Title: Pseudomonas putida PP_1352 (Nucleotide-binding protein PP_1352) [P59560]

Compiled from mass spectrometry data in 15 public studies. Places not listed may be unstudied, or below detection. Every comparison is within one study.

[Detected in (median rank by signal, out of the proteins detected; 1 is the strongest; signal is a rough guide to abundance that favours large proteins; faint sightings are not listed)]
cultured cells; no. 580 of 2000 (15 studies, middle half 450 to 670)

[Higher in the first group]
gacA deletion vs parent strain, in engineered Pseudomonas putida KT2440 strain 2162 cells: 1.8-fold (n=4)

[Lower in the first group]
acetate vs glucose as carbon source, in Pseudomonas putida KT2440 wild-type strain cultures: 5.1-fold (n=3)
glucose with acetate vs glucose alone, in Pseudomonas putida KT2440 wild-type strain cultures: 1.8-fold (n=3)
CRISPRi PP_0368+PP_0437 vs control strain, in Pseudomonas putida KT2440 CRISPRi strains engineered for isoprenol production: 1.6-fold (n=3)
CRISPRi PP_0368+PP_0812+PP_0813+PP_0815 vs control strain, in Pseudomonas putida KT2440 CRISPRi strains engineered for isoprenol production: 1.8-fold (n=3)
CRISPRi PP_0813+PP_0814+PP_0815 vs control strain, in Pseudomonas putida KT2440 CRISPRi strains engineered for isoprenol production: 1.6-fold (n=3)
50 uM PQQ vs DMSO, start-phase culture, in Pseudomonas putida KT2440 cells: 1.6-fold (n=4)